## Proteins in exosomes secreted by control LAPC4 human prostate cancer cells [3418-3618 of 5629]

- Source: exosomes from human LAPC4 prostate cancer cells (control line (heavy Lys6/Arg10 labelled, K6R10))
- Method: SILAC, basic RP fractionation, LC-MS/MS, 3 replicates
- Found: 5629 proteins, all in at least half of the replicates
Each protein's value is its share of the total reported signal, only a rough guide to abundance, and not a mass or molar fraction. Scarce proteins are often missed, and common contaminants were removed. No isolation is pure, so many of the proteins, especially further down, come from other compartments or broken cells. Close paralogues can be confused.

WASH complex subunit 5 (WASHC5): 9.9 ppm; Chromatin assembly factor 1 subunit A (CHAF1A): 9.9 ppm; Syntaxin-10 (STX10): 9.9 ppm; Rho-related GTP-binding protein RhoQ (RHOQ): 9.9 ppm; Histone-lysine N-methyltransferase EHMT2 (EHMT2): 9.9 ppm; Unhealthy ribosome biogenesis protein 2 homolog (URB2): 9.9 ppm; Peptidyl-prolyl cis-trans isomerase FKBP9 (FKBP9): 9.9 ppm; tRNA (guanine(6)-N(2))-methyltransferase THUMP3 (THUMPD3): 9.9 ppm; Nonsense-mediated mRNA decay factor SMG8 (SMG8): 9.8 ppm; Mitochondrial import inner membrane translocase subunit Tim17-B (TIMM17B): 9.8 ppm; Ras-related protein Rab-2B (RAB2B): 9.8 ppm; Anaphase-promoting complex subunit 4 (ANAPC4): 9.8 ppm; Pleckstrin homology domain-containing family O member 1 (PLEKHO1): 9.8 ppm; Ester hydrolase C11orf54 (C11orf54): 9.7 ppm; Sorting nexin-1 (SNX1): 9.7 ppm; Mothers against decapentaplegic homolog 2 (SMAD2): 9.7 ppm; Ras GTPase-activating protein 1 (RASA1): 9.7 ppm; Mitochondrial amidoxime reducing component 2 (MTARC2): 9.7 ppm; Fibroblast growth factor receptor 2 (FGFR2): 9.7 ppm; Nucleoporin p58/p45 (NUP58): 9.7 ppm.
Integrator complex subunit 11 (INTS11): 9.7 ppm; Rap guanine nucleotide exchange factor 6 (RAPGEF6): 9.7 ppm; Sialin (SLC17A5): 9.7 ppm; 3-phosphoinositide-dependent protein kinase 1 (PDPK1/PDPK2P): 9.7 ppm; Iron-sulfur cluster assembly enzyme ISCU (ISCU): 9.7 ppm; Lysosomal cobalamin transport escort protein LMBD1 (LMBRD1): 9.7 ppm; Zinc finger protein 844 (ZNF844/ZNF791/ZNF441/…): 9.7 ppm; Lys-63-specific deubiquitinase BRCC36 (BRCC3): 9.7 ppm; Anoctamin-10 (ANO10): 9.7 ppm; Probable E3 ubiquitin-protein ligase HECTD4 (HECTD4): 9.6 ppm; MAU2 chromatid cohesion factor homolog (MAU2): 9.6 ppm; Transcription and mRNA export factor ENY2 (ENY2): 9.6 ppm; Melanoma-associated antigen D1 (MAGED1): 9.6 ppm; Beta-arrestin-1 (ARRB1): 9.6 ppm; MOB-like protein phocein (MOB4): 9.6 ppm; Lysosomal alpha-glucosidase (GAA): 9.6 ppm; E3 ubiquitin-protein ligase RNF126 (RNF126): 9.6 ppm; Dynein light chain roadblock-type 1 (DYNLRB1/DYNLRB2): 9.5 ppm; Mitochondrial 2-oxodicarboxylate carrier (SLC25A21): 9.5 ppm; Peptidyl-prolyl cis-trans isomerase-like 3 (PPIL3): 9.5 ppm.
H(+)/Cl(-) exchange transporter 7 (CLCN7): 9.5 ppm; Protoporphyrinogen oxidase (PPOX): 9.5 ppm; Cytoplasmic dynein 1 light intermediate chain 2 (DYNC1LI2): 9.5 ppm; NPC intracellular cholesterol transporter 2 (NPC2): 9.4 ppm; cAMP and cAMP-inhibited cGMP 3',5'-cyclic phosphodiesterase 10A (PDE10A): 9.4 ppm; Ubiquitin conjugation factor E4 B (UBE4B): 9.4 ppm; Protein FAM91A1 (FAM91A1): 9.4 ppm; Proprotein convertase subtilisin/kexin type 5 (PCSK5): 9.4 ppm; Transmembrane protein 9B (TMEM9B): 9.4 ppm; DnaJ homolog subfamily B member 4 (DNAJB4): 9.4 ppm; Required for meiotic nuclear division protein 1 homolog (RMND1): 9.4 ppm; Zinc-regulated GTPase metalloprotein activator 1A (ZNG1A/ZNG1B/ZNG1E/…): 9.4 ppm; BRISC complex subunit Abraxas 2 (ABRAXAS2): 9.4 ppm; Large ribosomal subunit protein mL55 (MRPL55): 9.3 ppm; Leukocyte elastase inhibitor (SERPINB1): 9.3 ppm; Mitochondrial import inner membrane translocase subunit Tim21 (TIMM21): 9.3 ppm; Cubilin (CUBN): 9.3 ppm; Tax1-binding protein 1 (TAX1BP1): 9.3 ppm; Sushi domain-containing protein 5 (SUSD5): 9.3 ppm; Phosphatidylserine synthase 1 (PTDSS1): 9.3 ppm.
NADH dehydrogenase [ubiquinone] 1 beta subcomplex subunit 1 (NDUFB1): 9.3 ppm; Polypeptide N-acetylgalactosaminyltransferase 1 (GALNT1): 9.3 ppm; NAD(P)H oxidoreductase RTN4IP1, mitochondrial (RTN4IP1): 9.3 ppm; Cleavage and polyadenylation specificity factor subunit 1 (CPSF1): 9.3 ppm; Tax1-binding protein 3 (TAX1BP3): 9.3 ppm; Protocadherin beta-2 (PCDHB2): 9.3 ppm; Vacuolar protein sorting-associated protein 26B (VPS26B): 9.3 ppm; Protein CIP2A (CIP2A): 9.3 ppm; Importin-8 (IPO8): 9.2 ppm; Mediator of RNA polymerase II transcription subunit 14 (MED14): 9.2 ppm; ATP-binding cassette sub-family F member 3 (ABCF3): 9.2 ppm; Periodic tryptophan protein 1 homolog (PWP1): 9.2 ppm; Phosphoinositide 3-kinase regulatory subunit 4 (PIK3R4): 9.2 ppm; Ufm1-specific protease 2 (UFSP2): 9.2 ppm; Phospholipase D1 (PLD1): 9.2 ppm; Hippocalcin-like protein 1 (HPCAL1): 9.2 ppm; Polycomb protein EED (EED): 9.1 ppm; Plexin-A3 (PLXNA3): 9.1 ppm; Eukaryotic translation initiation factor 4 gamma 3 (EIF4G3): 9.1 ppm; H/ACA ribonucleoprotein complex subunit 2 (NHP2): 9.1 ppm.
TNF receptor-associated factor 4 (TRAF4): 9 ppm; MICOS complex subunit MIC13 (MICOS13): 9 ppm; Tsukushi (TSKU): 9 ppm; Beta-1,3-glucosyltransferase (B3GLCT): 9 ppm; Probable glutathione peroxidase 8 (GPX8): 9 ppm; Vacuolar protein sorting-associated protein 26C (VPS26C): 9 ppm; Thioredoxin-interacting protein (TXNIP): 9 ppm; Pre-mRNA-splicing factor RBM22 (RBM22): 9 ppm; FAD-dependent oxidoreductase domain-containing protein 1 (FOXRED1): 9 ppm; Adhesion G-protein coupled receptor G2 (ADGRG2): 9 ppm; Transcription elongation factor SPT6 (SUPT6H): 9 ppm; Cytoskeleton-associated protein 2 (CKAP2): 8.9 ppm; Coiled-coil domain-containing protein 22 (CCDC22): 8.9 ppm; Oxidized purine nucleoside triphosphate hydrolase (NUDT1): 8.9 ppm; Cap-specific mRNA (nucleoside-2'-O-)-methyltransferase 1 (CMTR1): 8.9 ppm; ELKS/Rab6-interacting/CAST family member 1 (ERC1): 8.9 ppm; Ubiquitin-conjugating enzyme E2 C (UBE2C): 8.9 ppm; Glutamine amidotransferase-like class 1 domain-containing protein 1 (GATD1): 8.9 ppm; Elongation factor-like GTPase 1 (EFL1): 8.9 ppm; Adapter SH3BGRL (SH3BGRL): 8.9 ppm.
Gamma-secretase subunit APH-1A (APH1A): 8.9 ppm; Lysophospholipase D GDPD1 (GDPD1): 8.8 ppm; Ubiquitin carboxyl-terminal hydrolase 39 (USP39): 8.8 ppm; Condensin-2 complex subunit D3 (NCAPD3): 8.8 ppm; Microtubule-associated protein 1 light chain 3 beta (MAP1LC3B/MAP1LC3B2): 8.8 ppm; Carbonic anhydrase-related protein (CA8): 8.8 ppm; 5-taurinomethyluridine-[tRNA] synthase subunit GTPB3, mitochondrial (GTPBP3): 8.8 ppm; RNA ligase 1 (RLIG1): 8.8 ppm; COUP transcription factor 2 (NR2F2): 8.8 ppm; Protein phosphatase inhibitor 2 family member B (PPP1R2B/PPP1R2): 8.8 ppm; eEF1A lysine and N-terminal methyltransferase (METTL13): 8.8 ppm; Mevalonate kinase (MVK): 8.8 ppm; Disco-interacting protein 2 homolog A (DIP2A): 8.8 ppm; SLC35A4 upstream open reading frame protein (SLC35A4): 8.7 ppm; Adhesion G protein-coupled receptor E5 (ADGRE5): 8.7 ppm; Pleckstrin homology domain-containing family A member 1 (PLEKHA1): 8.7 ppm; Enoyl-[acyl-carrier-protein] reductase, mitochondrial (MECR): 8.7 ppm; Phosphopantothenate--cysteine ligase (PPCS): 8.7 ppm; Protein LZIC (LZIC): 8.7 ppm; Mitochondrial tRNA-specific 2-thiouridylase 1 (TRMU): 8.7 ppm.
Transaldolase (TALDO1): 8.7 ppm; E3 ubiquitin-protein ligase BRE1A (RNF20): 8.7 ppm; Sorting nexin-17 (SNX17): 8.6 ppm; Peroxisomal acyl-coenzyme A oxidase 3 (ACOX3): 8.6 ppm; Large ribosomal subunit protein mL50 (MRPL50): 8.6 ppm; Serine/threonine-protein kinase D2 (PRKD2): 8.6 ppm; Epidermal growth factor receptor kinase substrate 8-like protein 2 (EPS8L2): 8.6 ppm; Histone H1t (H1-6): 8.6 ppm; BET1 homolog (BET1): 8.6 ppm; Amyloid beta precursor like protein 2 (APLP2): 8.6 ppm; Cystathionine beta-synthase (CBS): 8.6 ppm; Segment polarity protein dishevelled homolog DVL-2 (DVL2): 8.6 ppm; Ribulose-phosphate 3-epimerase (RPE): 8.5 ppm; FK506-binding protein 15 (FKBP15): 8.5 ppm; Interleukin-1 receptor-associated kinase 1 (IRAK1): 8.5 ppm; SPRY domain-containing protein 7 (SPRYD7): 8.5 ppm; E3 ubiquitin-protein ligase synoviolin (SYVN1): 8.5 ppm; 3-oxoacyl-[acyl-carrier-protein] reductase (CBR4): 8.5 ppm; Septin-8 (SEPTIN8): 8.5 ppm; Neurogenic locus notch homolog protein 3 (NOTCH3): 8.5 ppm.
Nuclear factor NF-kappa-B p105 subunit (NFKB1): 8.5 ppm; Calcium/calmodulin-dependent protein kinase type II subunit gamma (CAMK2G): 8.5 ppm; Inactive C-alpha-formylglycine-generating enzyme 2 (SUMF2): 8.5 ppm; Mitochondrial antiviral-signaling protein (MAVS): 8.5 ppm; E3 ubiquitin-protein ligase ZNF598 (ZNF598): 8.4 ppm; 5'-AMP-activated protein kinase subunit beta-2 (PRKAB2): 8.4 ppm; Nondiscriminating glutamyl-tRNA synthetase EARS2, mitochondrial (EARS2): 8.4 ppm; 4-aminobutyrate aminotransferase, mitochondrial (ABAT): 8.3 ppm; A-kinase anchor protein 9 (AKAP9): 8.3 ppm; Urokinase-type plasminogen activator (PLAU): 8.3 ppm; Lysine-specific histone demethylase 1A (KDM1A): 8.3 ppm; Conserved oligomeric Golgi complex subunit 7 (COG7): 8.3 ppm; 5-cytosine rRNA methyltransferase NSUN4 (NSUN4): 8.3 ppm; BLOC-2 complex member HPS3 (HPS3): 8.3 ppm; Septin-6 (SEPTIN6): 8.3 ppm; Serine/threonine-protein kinase TAO2 (TAOK2): 8.3 ppm; FHF complex subunit HOOK interacting protein 2A (FHIP2A): 8.3 ppm; Citramalyl-CoA lyase, mitochondrial (CLYBL): 8.3 ppm; RanBP2-like and GRIP domain-containing protein 3 (RGPD3/RGPD1/RGPD2): 8.2 ppm; 2-oxoglutarate and iron-dependent oxygenase domain-containing protein 3 (OGFOD3): 8.2 ppm.
FXYD domain-containing ion transport regulator 6 (FXYD6): 8.2 ppm; Probable ATP-dependent RNA helicase DDX52 (DDX52): 8.2 ppm; EH domain-containing protein 3 (EHD3): 8.2 ppm; Zinc finger CCCH domain-containing protein 7A (ZC3H7A): 8.2 ppm; Ankyrin repeat and LEM domain-containing protein 2 (ANKLE2): 8.2 ppm; Sedoheptulokinase (SHPK): 8.2 ppm; Chromodomain-helicase-DNA-binding protein 1 (CHD1): 8.2 ppm; Ras-related protein Rab-27B (RAB27B): 8.2 ppm; ATP-dependent RNA helicase DDX54 (DDX54): 8.2 ppm; Putative phospholipase B-like 2 (PLBD2): 8.2 ppm; Kinesin-like protein KIF22 (KIF22): 8.1 ppm; Apoptosis inhibitor 5 (API5): 8.1 ppm; Phosphatidylinositol 4-kinase type 2-beta (PI4K2B): 8.1 ppm; Cullin-associated NEDD8-dissociated protein 2 (CAND2): 8.1 ppm; Zinc finger Ran-binding domain-containing protein 2 (ZRANB2): 8.1 ppm; COX assembly mitochondrial protein 2 homolog (CMC2): 8.1 ppm; Nuclear envelope integral membrane protein 1 (NEMP1): 8.1 ppm; Early endosome antigen 1 (EEA1): 8.1 ppm; Dedicator of cytokinesis protein 5 (DOCK5): 8.1 ppm; p21-activated protein kinase-interacting protein 1 (PAK1IP1): 8.1 ppm.
Myotubularin-related protein 10 (MTMR10): 8.1 ppm; Upstream-binding protein 1 (UBP1): 8.1 ppm; Nuclear inhibitor of protein phosphatase 1 (PPP1R8): 8.1 ppm; Calpastatin (CAST): 8.1 ppm; Carboxy-terminal domain RNA polymerase II polypeptide A small phosphatase 2 (CTDSP2): 8.1 ppm; E3 ubiquitin-protein ligase ZNRF2 (ZNRF2): 8.1 ppm; Proton-coupled zinc antiporter SLC30A9, mitochondrial (SLC30A9): 8.1 ppm; Glycerol-3-phosphate dehydrogenase [NAD(+)], cytoplasmic (GPD1): 8.1 ppm; Adrenodoxin, mitochondrial (FDX1): 8 ppm; DNA-directed RNA polymerase III subunit RPC1 (POLR3A): 8 ppm; Tudor domain-containing protein 7 (TDRD7): 8 ppm; Pericentriolar material 1 protein (PCM1): 8 ppm; THO complex subunit 1 (THOC1): 8 ppm; Protein zwilch homolog (ZWILCH): 8 ppm; ER membrane protein complex subunit 10 (EMC10): 8 ppm; ATP synthase subunit s, mitochondrial (DMAC2L): 8 ppm; Arginine-hydroxylase NDUFAF5, mitochondrial (NDUFAF5): 8 ppm; Golgi SNAP receptor complex member 1 (GOSR1): 8 ppm; Ribosome quality control complex subunit TCF25 (TCF25): 8 ppm; Kinesin-like protein KIF16B (KIF16B): 8 ppm.
ATP-dependent zinc metalloprotease YME1L1 (YME1L1): 7.9 ppm.